Title: Cell-surface proteome of human telomerase-immortalized foreskin fibroblasts infected with wild-type cytomegalovirus (rows 1–341 of 1709)

Human foreskin fibroblasts immortalized with telomerase were infected for 72 h with the Merlin strain of human cytomegalovirus (HCMV). Sialylated glycoproteins on the cell surface were biotinylated and captured on streptavidin before analysis, so the list reflects a surface-enriched fraction rather than the whole cell. Both host proteins and virus-encoded proteins were searched.

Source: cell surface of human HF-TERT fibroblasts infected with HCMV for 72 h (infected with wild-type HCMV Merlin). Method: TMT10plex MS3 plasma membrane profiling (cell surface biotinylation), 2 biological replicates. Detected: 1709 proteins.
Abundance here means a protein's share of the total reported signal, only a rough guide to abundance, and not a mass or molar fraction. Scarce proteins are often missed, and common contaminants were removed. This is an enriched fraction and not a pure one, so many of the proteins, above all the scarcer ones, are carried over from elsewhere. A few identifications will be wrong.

Gene	Name	Matched species	Amount (ppm)	Annotated in
CSPG4	Chondroitin sulfate proteoglycan 4	Homo sapiens	21000	cell membrane and apical cell membrane
ANPEP	Aminopeptidase N	Homo sapiens	20000	cell membrane
ITGB1	Integrin beta-1	Homo sapiens	16000	cell membrane and cell projection
CD44	CD44 antigen	Homo sapiens	12000	cell membrane and cell projection
MCAM	Cell surface glycoprotein MUC18	Homo sapiens	10000	membrane
SLC3A2	Amino acid transporter heavy chain SLC3A2	Homo sapiens	9400	apical cell membrane and cell membrane
LRP1	Prolow-density lipoprotein receptor-related protein 1	Homo sapiens	9400	cell membrane and membrane
ITGA1	Integrin alpha-1	Homo sapiens	9300	membrane
ITGAV	Integrin alpha-V	Homo sapiens	9000	cell membrane and cell junction
DYNC1H1	Cytoplasmic dynein 1 heavy chain 1	Homo sapiens	9000	cytoplasm and cytoskeleton
gB	Envelope glycoprotein B	Human cytomegalovirus	8900	virion membrane and host cell membrane
ICAM1	Intercellular adhesion molecule 1	Homo sapiens	8300	membrane
L1CAM	Neural cell adhesion molecule L1	Homo sapiens	7500	cell membrane and cell projection
DPP4	Dipeptidyl peptidase 4	Homo sapiens	7300	secreted and cell membrane
NEO1	Neogenin	Homo sapiens	6600	cell membrane
SLC4A7	Sodium bicarbonate cotransporter 3	Homo sapiens	6500	basolateral cell membrane and apical cell membrane
TFRC	Transferrin receptor protein 1	Homo sapiens	6400	cell membrane and melanosome
ITGA5	Integrin alpha-5	Homo sapiens	6400	cell membrane and cell junction
FLNA	Filamin-A	Homo sapiens	6100	cytoplasm and cell cortex
PTPRA	Receptor-type tyrosine-protein phosphatase alpha	Homo sapiens	6000	cell membrane and cell junction
NRP1	Neuropilin-1	Homo sapiens	5800	secreted and mitochondrion
MYH9	Myosin-9	Homo sapiens	5700	cytoplasm and cytoskeleton
MME	Neprilysin	Homo sapiens	5600	cell membrane
HSPA5	Endoplasmic reticulum chaperone BiP	Homo sapiens	5500	endoplasmic reticulum and melanosome
NCAM1	Neural cell adhesion molecule 1	Homo sapiens	5100	cell membrane and secreted
ITGA2	Integrin alpha-2	Homo sapiens	4900	membrane
ENG	Endoglin	Homo sapiens	4800	cell membrane
ITGA3	Integrin alpha-3	Homo sapiens	4800	cell membrane and cell projection
ATP1B3	Sodium/potassium-transporting ATPase subunit beta-3	Homo sapiens	4600	apical cell membrane and basolateral cell membrane
MET	Hepatocyte growth factor receptor	Homo sapiens	4400	membrane and secreted
CEMIP2	Cell surface hyaluronidase CEMIP2	Homo sapiens	4300	cell membrane
ITGB3	Integrin beta-3	Homo sapiens	4100	cell membrane and cell projection
HSPA8	Heat shock cognate 71 kDa protein	Homo sapiens	4000	cytoplasm and melanosome
EGFR	Epidermal growth factor receptor	Homo sapiens	4000	cell membrane and endoplasmic reticulum
ANXA2	Annexin A2	Homo sapiens	3900	secreted and extracellular space
BSG	Basigin	Homo sapiens	3900	melanosome and cell membrane
PTPRG	Receptor-type tyrosine-protein phosphatase gamma	Homo sapiens	3800	membrane
SIRPA	Tyrosine-protein phosphatase non-receptor type substrate 1	Homo sapiens	3700	membrane
PRKDC	DNA-dependent protein kinase catalytic subunit	Homo sapiens	3600	nucleus and nucleolus
UL83	65 kDa phosphoprotein	Human cytomegalovirus	3600	virion tegument and host nucleus
TUBA1A	Tubulin alpha-1A chain	Homo sapiens	3500	cytoplasm and cytoskeleton
MRC2	C-type mannose receptor 2	Homo sapiens	3500	membrane
CD55	Complement decay-accelerating factor	Homo sapiens	3400	cell membrane and secreted
ALCAM	CD166 antigen	Homo sapiens	3400	cell membrane and cell projection
ITGB5	Integrin beta-5	Homo sapiens	3400	cell membrane
FLNC	Filamin-C	Homo sapiens	3400	cytoplasm and membrane
RPS27A	Ubiquitin-ribosomal protein eS31 fusion protein	Homo sapiens	3400	cytoplasm and nucleus
ATP1A1	Sodium/potassium-transporting ATPase subunit alpha-1	Homo sapiens	3400	cell membrane and basolateral cell membrane
FN1	Fibronectin	Homo sapiens	3300	secreted and extracellular space
NECTIN3	Nectin-3	Homo sapiens	3300	cell membrane and postsynaptic cell membrane
CDH2	Cadherin-2	Homo sapiens	3300	cell membrane and sarcolemma
HSP90AA1	Heat shock protein HSP 90-alpha	Homo sapiens	3200	nucleus and cytoplasm
FAP	Prolyl endopeptidase FAP	Homo sapiens	3100	cell surface and cell membrane
THBS1	Thrombospondin-1	Homo sapiens	3100	secreted and cell surface
SEMA4D	Semaphorin-4D	Homo sapiens	3100	cell membrane
ABCC4	ATP-binding cassette sub-family C member 4	Homo sapiens	3100	basolateral cell membrane and apical cell membrane
ADGRE5	Adhesion G protein-coupled receptor E5	Homo sapiens	3000	cell membrane and secreted
SLC4A2	Anion exchange protein 2	Homo sapiens	3000	apical cell membrane and basolateral cell membrane
MYOF	Myoferlin	Homo sapiens	3000	cell membrane and nucleus
AHNAK	Neuroblast differentiation-associated protein AHNAK	Homo sapiens	2900	nucleus
gM	Envelope glycoprotein M	Human cytomegalovirus	2900	virion membrane and host Golgi apparatus
FLT1	Vascular endothelial growth factor receptor 1	Homo sapiens	2800	cell membrane and endosome
ACE	Angiotensin-converting enzyme	Homo sapiens	2700	cell membrane and cytoplasm
SLC9A1	Sodium/hydrogen exchanger 1	Homo sapiens	2700	cell membrane and basolateral cell membrane
MFGE8	Lactadherin	Homo sapiens	2700	membrane and secreted
CDCP1	CUB domain-containing protein 1	Homo sapiens	2700	cell membrane and secreted
PCDH1	Protocadherin-1	Homo sapiens	2700	cell junction and cell membrane
CD109	CD109 antigen	Homo sapiens	2600	cell membrane
DAG1	Dystroglycan 1	Homo sapiens	2600	secreted and extracellular space
PLXND1	Plexin-D1	Homo sapiens	2600	cell membrane and cell projection
CCT7	T-complex protein 1 subunit eta	Homo sapiens	2600	cytoplasm
ENPP1	Ectonucleotide pyrophosphatase/phosphodiesterase family member 1	Homo sapiens	2600	cell membrane and basolateral cell membrane
PRKCSH	Glucosidase 2 subunit beta	Homo sapiens	2600	endoplasmic reticulum
EEF2	Elongation factor 2	Homo sapiens	2600	cytoplasm and nucleus
KIRREL1	Kin of IRRE-like protein 1	Homo sapiens	2600	cell membrane
PLXNB2	Plexin-B2	Homo sapiens	2500	cell membrane
ITGA6	Integrin alpha-6	Homo sapiens	2500	cell membrane
SLC30A1	Proton-coupled zinc antiporter SLC30A1	Homo sapiens	2500	cell membrane and basolateral cell membrane
INSR	Insulin receptor	Homo sapiens	2400	cell membrane and late endosome
DBP	Major DNA-binding protein	Human cytomegalovirus	2400	host nucleus
COL6A3	Collagen alpha-3(VI) chain	Homo sapiens	2400	secreted and extracellular space
ATP1B1	Sodium/potassium-transporting ATPase subunit beta-1	Homo sapiens	2400	cell membrane and apical cell membrane
LIFR	Leukemia inhibitory factor receptor	Homo sapiens	2300	cell membrane and secreted
HSPH1	Heat shock protein 105 kDa	Homo sapiens	2300	cytoplasm
FAM234A	Protein FAM234A	Homo sapiens	2300	membrane
gH	Envelope glycoprotein H	Human cytomegalovirus	2300	virion membrane and host cell membrane
SLC12A2	Solute carrier family 12 member 2	Homo sapiens	2300	basolateral cell membrane
ANXA6	Annexin A6	Homo sapiens	2200	cytoplasm and melanosome
CD47	Leukocyte surface antigen CD47	Homo sapiens	2200	cell membrane
PDGFRB	Platelet-derived growth factor receptor beta	Homo sapiens	2200	cell membrane and cytoplasmic vesicle
SLC44A2	Choline transporter-like protein 2	Homo sapiens	2200	cell membrane and mitochondrion
TLN1	Talin-1	Homo sapiens	2200	cell projection and ruffle membrane
RL10	Protein IRL10	Human cytomegalovirus	2200	virion membrane
CD63	CD63 antigen	Homo sapiens	2100	cell membrane and lysosome
NPTN	Neuroplastin	Homo sapiens	2100	cell membrane and postsynaptic density
IL17RA	Interleukin-17 receptor A	Homo sapiens	2100	cell membrane and secreted
ICAM5	Intercellular adhesion molecule 5	Homo sapiens	2100	membrane
ACTN1	Alpha-actinin-1	Homo sapiens	2100	cytoplasm and cytoskeleton
SLC1A4	Neutral amino acid transporter A	Homo sapiens	2100	membrane and melanosome
UL141	Protein UL141	Human cytomegalovirus	2100	host endoplasmic reticulum membrane
PTK7	Inactive tyrosine-protein kinase 7	Homo sapiens	2100	membrane and cell junction
HLA-A	HLA class I histocompatibility antigen, A alpha chain	Homo sapiens	2000	cell membrane and endoplasmic reticulum
US27	Envelope glycoprotein US27	Human cytomegalovirus	2000	virion and host cell membrane
CD46	Membrane cofactor protein	Homo sapiens	2000	cytoplasmic vesicle and secretory vesicle
UL74	Envelope glycoprotein O	Human cytomegalovirus	2000	virion membrane
TENM3	Teneurin-3	Homo sapiens	2000	cell membrane and cell projection
EEF1A2	Elongation factor 1-alpha 2	Homo sapiens	1900	endoplasmic reticulum
HSP90B1	Endoplasmin	Homo sapiens	1900	endoplasmic reticulum and sarcoplasmic reticulum lumen
CLTC	Clathrin heavy chain 1	Homo sapiens	1800	cytoplasmic vesicle membrane and membrane
HYOU1	Hypoxia up-regulated protein 1	Homo sapiens	1800	endoplasmic reticulum
TOP1	DNA topoisomerase 1	Homo sapiens	1800	nucleus and nucleolus
FASN	Fatty acid synthase	Homo sapiens	1800	cytoplasm and melanosome
ITGA11	Integrin alpha-11	Homo sapiens	1800	membrane
CPD	Carboxypeptidase D	Homo sapiens	1800	cell membrane
PKM	Pyruvate kinase PKM	Homo sapiens	1800	cytoplasm and nucleus
IFNAR1	Interferon alpha/beta receptor 1	Homo sapiens	1800	cell membrane and late endosome
BMPR2	Bone morphogenetic protein receptor type-2	Homo sapiens	1800	cell membrane
PDIA3	Protein disulfide-isomerase A3	Homo sapiens	1800	endoplasmic reticulum and melanosome
IRS1	Protein IRS1	Human cytomegalovirus	1700	virion and host cytoplasm
ADA	Adenosine deaminase	Homo sapiens	1700	cell membrane and cell junction
ANO6	Anoctamin-6	Homo sapiens	1700	cell membrane
ATP2A2	Sarcoplasmic/endoplasmic reticulum calcium ATPase 2	Homo sapiens	1700	endoplasmic reticulum and sarcoplasmic reticulum membrane
P4HB	Protein disulfide-isomerase	Homo sapiens	1700	endoplasmic reticulum and melanosome
SPINT1	Kunitz-type protease inhibitor 1	Homo sapiens	1700	secreted and cytoplasm
IQGAP1	Ras GTPase-activating-like protein IQGAP1	Homo sapiens	1700	cell membrane and nucleus
ADCY9	Adenylate cyclase type 9	Homo sapiens	1700	cell membrane
ASPH	Aspartyl/asparaginyl beta-hydroxylase	Homo sapiens	1700	endoplasmic reticulum and sarcoplasmic reticulum membrane
SLC1A5	Neutral amino acid transporter B(0)	Homo sapiens	1700	cell membrane and melanosome
TCOF1	Treacle protein	Homo sapiens	1700	nucleus and nucleolus
EEF1A1P5	Putative elongation factor 1-alpha-like 3	Homo sapiens	1600	cytoplasm
PTPRJ	Receptor-type tyrosine-protein phosphatase eta	Homo sapiens	1600	cell membrane and cell projection
IGF1R	Insulin-like growth factor 1 receptor	Homo sapiens	1600	cell membrane
RIR1	Ribonucleoside-diphosphate reductase large subunit-like protein	Human cytomegalovirus	1600	virion and host cytoplasm
SLC12A7	Solute carrier family 12 member 7	Homo sapiens	1600	cell membrane
SCARB2	Lysosome membrane protein 2	Homo sapiens	1600	lysosome
PTPRK	Receptor-type tyrosine-protein phosphatase kappa	Homo sapiens	1600	cell junction and adherens junction
TPBG	Trophoblast glycoprotein	Homo sapiens	1600	cell membrane
IL1RAP	Interleukin-1 receptor accessory protein	Homo sapiens	1600	cell membrane and secreted
VASN	Vasorin	Homo sapiens	1600	membrane and secreted
FAS	Tumor necrosis factor receptor superfamily member 6	Homo sapiens	1600	cell membrane and membrane raft
GAPDH	Glyceraldehyde-3-phosphate dehydrogenase	Homo sapiens	1600	cytoplasm and cytosol
UL119/UL118	Viral Fc-gamma receptor-like protein UL119	Human cytomegalovirus	1600	virion membrane
RL12	Uncharacterized protein RL12	Human cytomegalovirus	1600	virion membrane
SLC39A14	Metal cation symporter ZIP14	Homo sapiens	1500	cell membrane and apical cell membrane
CAND1	Cullin-associated NEDD8-dissociated protein 1	Homo sapiens	1500	cytoplasm and nucleus
LRRC8C	Volume-regulated anion channel subunit LRRC8C	Homo sapiens	1500	cell membrane and endoplasmic reticulum
ROBO1	Roundabout homolog 1	Homo sapiens	1500	cell membrane and cell projection
NPC1	NPC intracellular cholesterol transporter 1	Homo sapiens	1500	late endosome membrane and lysosome
LGALS1	Galectin-1	Homo sapiens	1500	secreted and extracellular space
SLC2A3	Solute carrier family 2, facilitated glucose transporter member 3	Homo sapiens	1400	cell membrane and perikaryon
FBLN2	Fibulin-2	Homo sapiens	1400	secreted and extracellular space
HSPA9	Stress-70 protein, mitochondrial	Homo sapiens	1400	mitochondrion and nucleus
F11R	Junctional adhesion molecule A	Homo sapiens	1400	cell junction and tight junction
RPN1	Dolichyl-diphosphooligosaccharide--protein glycosyltransferase subunit 1	Homo sapiens	1400	endoplasmic reticulum and melanosome
LRRC15	Leucine-rich repeat-containing protein 15	Homo sapiens	1400	cell membrane
ABCC5	ATP-binding cassette sub-family C member 5	Homo sapiens	1400	basolateral cell membrane and Golgi
TXNDC5	Thioredoxin domain-containing protein 5	Homo sapiens	1400	endoplasmic reticulum
ACLY	ATP-citrate synthase	Homo sapiens	1300	cytoplasm and cytosol
RPL4	Large ribosomal subunit protein uL4	Homo sapiens	1300	cytoplasm
MYH10	Myosin-10	Homo sapiens	1300	cell projection and lamellipodium
CD276	CD276 antigen	Homo sapiens	1300	membrane
CNNM4	Metal transporter CNNM4	Homo sapiens	1300	cell membrane
CALU	Calumenin	Homo sapiens	1300	endoplasmic reticulum and Golgi
HSPA4	Heat shock 70 kDa protein 4	Homo sapiens	1300	cytoplasm
EPHA2	Ephrin type-A receptor 2	Homo sapiens	1300	cell membrane and cell projection
NCL	Nucleolin	Homo sapiens	1300	nucleus and nucleolus
FKBP10	Peptidyl-prolyl cis-trans isomerase FKBP10	Homo sapiens	1300	endoplasmic reticulum
SLC2A1	Solute carrier family 2, facilitated glucose transporter member 1	Homo sapiens	1300	cell membrane and melanosome
NRG1	Pro-neuregulin-1, membrane-bound isoform	Homo sapiens	1300	cell membrane and secreted
DSP	Desmoplakin	Homo sapiens	1300	cell junction and desmosome
ATRN	Attractin	Homo sapiens	1300	cell membrane and secreted
MXRA5	Matrix-remodeling-associated protein 5	Homo sapiens	1300	secreted
MYORG	Myogenesis-regulating glycosidase	Homo sapiens	1300	nucleus and endoplasmic reticulum
PLXNA2	Plexin-A2	Homo sapiens	1300	cell membrane
SLC7A5	Large neutral amino acids transporter small subunit 1	Homo sapiens	1300	apical cell membrane and cell membrane
TMEM30A	Cell cycle control protein 50A	Homo sapiens	1200	membrane and cell membrane
SFRP1	Secreted frizzled-related protein 1	Homo sapiens	1200	secreted
FLNB	Filamin-B	Homo sapiens	1200	cytoplasm and cell cortex
NCSTN	Nicastrin	Homo sapiens	1200	membrane and cytoplasmic vesicle membrane
ABCA1	Phospholipid-transporting ATPase ABCA1	Homo sapiens	1200	cell membrane and endosome
UL122	Viral transcription factor IE2	Human cytomegalovirus	1200	host nucleus
NRP2	Neuropilin-2	Homo sapiens	1200	membrane and secreted
TUBB3	Tubulin beta-3 chain	Homo sapiens	1200	cytoplasm and cytoskeleton
LRRC8D	Volume-regulated anion channel subunit LRRC8D	Homo sapiens	1200	cell membrane and endoplasmic reticulum
LRRC8A	Volume-regulated anion channel subunit LRRC8A	Homo sapiens	1200	cell membrane and lysosome
CACNA2D1	Voltage-dependent calcium channel subunit alpha-2/delta-1	Homo sapiens	1200	membrane and cell membrane
HNRNPU	Heterogeneous nuclear ribonucleoprotein U	Homo sapiens	1200	nucleus and chromosome
JAG1	Protein jagged-1	Homo sapiens	1100	membrane and cell membrane
HADHA	Trifunctional enzyme subunit alpha, mitochondrial	Homo sapiens	1100	mitochondrion
CNNM3	Metal transporter CNNM3	Homo sapiens	1100	cell membrane
DDX46	Probable ATP-dependent RNA helicase DDX46	Homo sapiens	1100	nucleus and cajal body
BCAM	Basal cell adhesion molecule	Homo sapiens	1100	cell membrane
UL33	G-protein coupled receptor homolog UL33	Human cytomegalovirus	1100	virion and host cell membrane
SLC12A4	Solute carrier family 12 member 4	Homo sapiens	1100	cell membrane
RPS3A	Small ribosomal subunit protein eS1	Homo sapiens	1100	cytoplasm and nucleus
MMP14	Matrix metalloproteinase-14	Homo sapiens	1100	cell membrane and melanosome
SLC26A6	Solute carrier family 26 member 6	Homo sapiens	1100	cell membrane and apical cell membrane
CD248	Endosialin	Homo sapiens	1100	membrane
HSP90AB1	Heat shock protein HSP 90-beta	Homo sapiens	1100	cytoplasm and melanosome
VSIR	V-type immunoglobulin domain-containing suppressor of T-cell activation	Homo sapiens	1100	cell membrane
RECK	Reversion-inducing cysteine-rich protein with Kazal motifs	Homo sapiens	1100	cell membrane
SERPINH1	Serpin H1	Homo sapiens	1100	endoplasmic reticulum
ANXA1	Annexin A1	Homo sapiens	1100	nucleus and cytoplasm
CCT8	T-complex protein 1 subunit theta	Homo sapiens	1100	cytoplasm and cytoskeleton
SLC7A1	High affinity cationic amino acid transporter 1	Homo sapiens	1100	cell membrane
MCP	Major capsid protein	Human cytomegalovirus	1100	virion and host nucleus
SDC2	Syndecan-2	Homo sapiens	1000	membrane
RPS3	Small ribosomal subunit protein uS3	Homo sapiens	1000	cytoplasm and nucleus
SLC5A6	Sodium-dependent multivitamin transporter	Homo sapiens	1000	cell membrane and apical cell membrane
AEBP1	Adipocyte enhancer-binding protein 1	Homo sapiens	1000	secreted and cytoplasm
MMP15	Matrix metalloproteinase-15	Homo sapiens	1000	membrane
UL132	Envelope glycoprotein UL132	Human cytomegalovirus	1000	virion membrane
UL84	Protein UL84	Human cytomegalovirus	1000	host nucleus and host cytoplasm
SLC38A1	Sodium-coupled neutral amino acid symporter 1	Homo sapiens	1000	cell membrane
YWHAZ	14-3-3 protein zeta/delta	Homo sapiens	1000	cytoplasm and melanosome
CALR	Calreticulin	Homo sapiens	1000	endoplasmic reticulum and cytoplasm
NECTIN1	Nectin-1	Homo sapiens	1000	cell membrane and cell junction
SLC25A3	Solute carrier family 25 member 3	Homo sapiens	990	mitochondrion
ADAM9	Disintegrin and metalloproteinase domain-containing protein 9	Homo sapiens	990	cell membrane and secreted
PLXNA1	Plexin-A1	Homo sapiens	990	cell membrane
HSPD1	60 kDa heat shock protein, mitochondrial	Homo sapiens	990	mitochondrion
VCP	Transitional endoplasmic reticulum ATPase	Homo sapiens	980	cytoplasm and cytosol
SLIT2	Slit homolog 2 protein	Homo sapiens	980	secreted
UL94	Cytoplasmic envelopment protein 2	Human cytomegalovirus	980	virion tegument and host cytoplasm
NUCB1	Nucleobindin-1	Homo sapiens	970	Golgi and cytoplasm
RPL13	Large ribosomal subunit protein eL13	Homo sapiens	970	cytoplasm
ATP2B4	Plasma membrane calcium-transporting ATPase 4	Homo sapiens	960	cell membrane and cell projection
PRPF40A	Pre-mRNA-processing factor 40 homolog A	Homo sapiens	960	nucleus
TARS1	Threonine--tRNA ligase 1, cytoplasmic	Homo sapiens	950	cytoplasm
TNFRSF1B	Tumor necrosis factor receptor superfamily member 1B	Homo sapiens	950	cell membrane and secreted
IGF2R	Cation-independent mannose-6-phosphate receptor	Homo sapiens	950	Golgi and endosome membrane
COPA	Coatomer subunit alpha	Homo sapiens	950	cytoplasm and Golgi
DDR2	Discoidin domain-containing receptor 2	Homo sapiens	950	cell membrane
PLPP3	Phospholipid phosphatase 3	Homo sapiens	940	cell membrane and basolateral cell membrane
EPHB2	Ephrin type-B receptor 2	Homo sapiens	930	cell membrane and cell projection
TMEM119	Transmembrane protein 119	Homo sapiens	930	cell membrane and cytoplasm
NEC2	Nuclear egress protein 2	Human cytomegalovirus	900	host nucleus inner membrane
SLC39A10	Zinc transporter ZIP10	Homo sapiens	890	cell membrane and apical cell membrane
SLC26A2	Sulfate transporter	Homo sapiens	890	cell membrane and apical cell membrane
GLG1	Golgi apparatus protein 1	Homo sapiens	890	Golgi and cytoplasm
SEMA7A	Semaphorin-7A	Homo sapiens	890	cell membrane
TGOLN2	Trans-Golgi network integral membrane protein 2	Homo sapiens	880	cell membrane and Golgi
SLC38A2	Sodium-coupled neutral amino acid symporter 2	Homo sapiens	880	cell membrane
EPHA4	Ephrin type-A receptor 4	Homo sapiens	870	cell membrane and cell projection
SUSD5	Sushi domain-containing protein 5	Homo sapiens	870	membrane
GCN1	Stalled ribosome sensor GCN1	Homo sapiens	870	cytoplasm
SLC12A6	Solute carrier family 12 member 6	Homo sapiens	860	cell membrane and basolateral cell membrane
TUFM	Elongation factor Tu, mitochondrial	Homo sapiens	860	mitochondrion
WNT5A	Protein Wnt-5a	Homo sapiens	860	secreted and extracellular space
HSPA1B	Heat shock 70 kDa protein 1B	Homo sapiens	860	cytoplasm and cytoskeleton
M6PR	Cation-dependent mannose-6-phosphate receptor	Homo sapiens	860	lysosome
LUC7L2	Putative RNA-binding protein Luc7-like 2	Homo sapiens	850	nucleus and nucleoplasm
ENO1	Alpha-enolase	Homo sapiens	840	cytoplasm and cell membrane
ITGB4	Integrin beta-4	Homo sapiens	840	cell membrane and cell junction
CPZ	Carboxypeptidase Z	Homo sapiens	840	secreted and extracellular space
SLC7A8	Large neutral amino acids transporter small subunit 2	Homo sapiens	820	cell membrane and basolateral cell membrane
PIEZO1	Piezo-type mechanosensitive ion channel component 1	Homo sapiens	810	endoplasmic reticulum and cell membrane
SLC16A3	Monocarboxylate transporter 4	Homo sapiens	810	cell membrane and basolateral cell membrane
SRRM2	Serine/arginine repetitive matrix protein 2	Homo sapiens	810	nucleus
PRDX4	Peroxiredoxin-4	Homo sapiens	810	cytoplasm and endoplasmic reticulum
COL6A1	Collagen alpha-1(VI) chain	Homo sapiens	810	secreted and extracellular space
PPP2R1A	Serine/threonine-protein phosphatase 2A 65 kDa regulatory subunit A alpha isoform	Homo sapiens	800	cytoplasm and nucleus
MRGPRF	Mas-related G-protein coupled receptor member F	Homo sapiens	800	cell membrane
VDAC2	Non-selective voltage-gated ion channel VDAC2	Homo sapiens	800	mitochondrion and membrane
LRPAP1	Alpha-2-macroglobulin receptor-associated protein	Homo sapiens	790	rough endoplasmic reticulum lumen and endoplasmic reticulum
TUBB4B	Tubulin beta-4B chain	Homo sapiens	790	cytoplasm and cytoskeleton
UL25	Phosphoprotein 85	Human cytomegalovirus	790	virion tegument and host cytoplasm
PRDX1	Peroxiredoxin-1	Homo sapiens	780	cytoplasm and melanosome
PVR	Poliovirus receptor	Homo sapiens	780	cell membrane and secreted
THRAP3	Thyroid hormone receptor-associated protein 3	Homo sapiens	780	nucleus and nucleoplasm
EEF1G	Elongation factor 1-gamma	Homo sapiens	780	
CD82	CD82 antigen	Homo sapiens	780	cell membrane and cytoplasmic vesicle
CCDC47	PAT complex subunit CCDC47	Homo sapiens	770	endoplasmic reticulum and rough endoplasmic reticulum membrane
IPO5	Importin-5	Homo sapiens	770	cytoplasm and nucleus
CD59	CD59 glycoprotein	Homo sapiens	770	cell membrane and secreted
GANAB	Neutral alpha-glucosidase AB	Homo sapiens	770	endoplasmic reticulum and Golgi
RPL28	Large ribosomal subunit protein eL28	Homo sapiens	770	cytoplasm
UL139	Membrane glycoprotein UL139	Human cytomegalovirus	770	host membrane
ACTN4	Alpha-actinin-4	Homo sapiens	760	nucleus and cytoplasm
FZD1	Frizzled-1	Homo sapiens	760	cell membrane
PTGFRN	Prostaglandin F2 receptor negative regulator	Homo sapiens	760	endoplasmic reticulum and Golgi
CADM1	Cell adhesion molecule 1	Homo sapiens	750	cell membrane and synapse
COPB1	Coatomer subunit beta	Homo sapiens	750	cytoplasm and Golgi
SLC16A1	Monocarboxylate transporter 1	Homo sapiens	750	cell membrane and basolateral cell membrane
SLC43A2	Large neutral amino acids transporter small subunit 4	Homo sapiens	750	cell membrane and basolateral cell membrane
SCARB1	Scavenger receptor class B member 1	Homo sapiens	740	cell membrane and membrane
SCARF2	Scavenger receptor class F member 2	Homo sapiens	740	membrane
ERBB3	Receptor tyrosine-protein kinase erbB-3	Homo sapiens	740	cell membrane and secreted
NECTIN2	Nectin-2	Homo sapiens	730	cell membrane
LYPD3	Ly6/PLAUR domain-containing protein 3	Homo sapiens	730	cell membrane
AHI1	Jouberin	Homo sapiens	730	cytoplasm and cytoskeleton
SERPINE2	Glia-derived nexin	Homo sapiens	730	secreted and extracellular space
PRNP	Major prion protein	Homo sapiens	730	cell membrane and Golgi
HUWE1	E3 ubiquitin-protein ligase HUWE1	Homo sapiens	720	cytoplasm and nucleus
COLEC12	Collectin-12	Homo sapiens	720	membrane
RALGPS2	Ras-specific guanine nucleotide-releasing factor RalGPS2	Homo sapiens	720	cytoplasm and cell membrane
RPL17	Large ribosomal subunit protein uL22	Homo sapiens	720	cytoplasm
GFRA1	GDNF family receptor alpha-1	Homo sapiens	710	cell membrane and Golgi
LMNA	Prelamin-A/C	Homo sapiens	710	nucleus and nucleoplasm
SLC29A1	Equilibrative nucleoside transporter 1	Homo sapiens	710	basolateral cell membrane and apical cell membrane
FLVCR1	Choline/ethanolamine transporter FLVCR1	Homo sapiens	710	cell membrane and mitochondrion
EIF4G1	Eukaryotic translation initiation factor 4 gamma 1	Homo sapiens	710	cytoplasm and nucleus
PDCD6IP	Programmed cell death 6-interacting protein	Homo sapiens	710	cytoplasm and cytosol
ACTB	Actin, cytoplasmic 1	Homo sapiens	710	cytoplasm and cytoskeleton
APP	Amyloid-beta precursor protein	Homo sapiens	710	cell membrane and membrane
PDIA4	Protein disulfide-isomerase A4	Homo sapiens	700	endoplasmic reticulum and melanosome
ATP2B1	Plasma membrane calcium-transporting ATPase 1	Homo sapiens	700	cell membrane and basolateral cell membrane
EPRS1	Bifunctional glutamate/proline--tRNA ligase	Homo sapiens	700	cytoplasm and cytosol
RPS11	Small ribosomal subunit protein uS17	Homo sapiens	700	cytoplasm and nucleus
MAP4	Microtubule-associated protein 4	Homo sapiens	690	cytoplasm and cytoskeleton
GOT2	Aspartate aminotransferase, mitochondrial	Homo sapiens	690	mitochondrion and cell membrane
GSN	Gelsolin	Homo sapiens	690	cytoplasm and cytoskeleton
PCCB	Propionyl-CoA carboxylase beta chain, mitochondrial	Homo sapiens	690	mitochondrion
HM13	Signal peptide peptidase	Homo sapiens	680	endoplasmic reticulum and membrane
PRP4K	Serine/threonine-protein kinase PRP4 homolog	Homo sapiens	680	nucleus and chromosome
HLA-C	HLA class I histocompatibility antigen, C alpha chain	Homo sapiens	670	cell membrane and endoplasmic reticulum
LDLR	Low-density lipoprotein receptor	Homo sapiens	660	cell membrane and membrane
CANX	Calnexin	Homo sapiens	660	endoplasmic reticulum and mitochondrion
STIP1	Stress-induced-phosphoprotein 1	Homo sapiens	650	cytoplasm and nucleus
DKC1	H/ACA ribonucleoprotein complex subunit DKC1	Homo sapiens	650	nucleus and nucleolus
CDH11	Cadherin-11	Homo sapiens	650	cell membrane
RBM39	RNA-binding protein 39	Homo sapiens	650	nucleus
PEAR1	Platelet endothelial aggregation receptor 1	Homo sapiens	640	cell membrane and cell projection
TMED9	Transmembrane emp24 domain-containing protein 9	Homo sapiens	640	endoplasmic reticulum and Golgi
SREK1	Splicing regulatory glutamine/lysine-rich protein 1	Homo sapiens	640	nucleus
NPM1	Nucleophosmin	Homo sapiens	640	nucleus and nucleolus
TRM1	Tripartite terminase subunit 1	Human cytomegalovirus	630	host nucleus
NOMO2	BOS complex subunit NOMO2	Homo sapiens	630	endoplasmic reticulum
TNC	Tenascin	Homo sapiens	630	secreted and extracellular space
CPM	Carboxypeptidase M	Homo sapiens	620	cell membrane
LAMP1	Lysosome-associated membrane glycoprotein 1	Homo sapiens	620	lysosome and endosome membrane
TPM3	Tropomyosin alpha-3 chain	Homo sapiens	610	cytoplasm and cytoskeleton
RL11	Membrane glycoprotein RL11	Human cytomegalovirus	610	host membrane
PTPRB	Receptor-type tyrosine-protein phosphatase beta	Homo sapiens	610	membrane
DCBLD1	Discoidin, CUB and LCCL domain-containing protein 1	Homo sapiens	600	membrane
SRSF11	Serine/arginine-rich splicing factor 11	Homo sapiens	600	nucleus
YWHAE	14-3-3 protein epsilon	Homo sapiens	600	nucleus and cytoplasm
S100A4	Protein S100-A4	Homo sapiens	600	secreted and nucleus
HDLBP	Vigilin	Homo sapiens	600	cytoplasm and nucleus
UL98	Alkaline nuclease	Human cytomegalovirus	600	host nucleus and host cytoplasm
XPO1	Exportin-1	Homo sapiens	600	cytoplasm and nucleus

Integrins (ITGB1, ITGAV, ITGA1, ITGA5), CD44, aminopeptidase N and the proteoglycan CSPG4 lead the list, as expected for a fibroblast surface. Viral envelope glycoprotein B and the tegument protein pp65 (UL83) are also among the more abundant proteins. Cytoskeletal and chaperone proteins such as filamin A, myosin-9 and BiP are common co-purifying passengers in this kind of enrichment. Values are each protein's share of the total signal, not absolute amounts.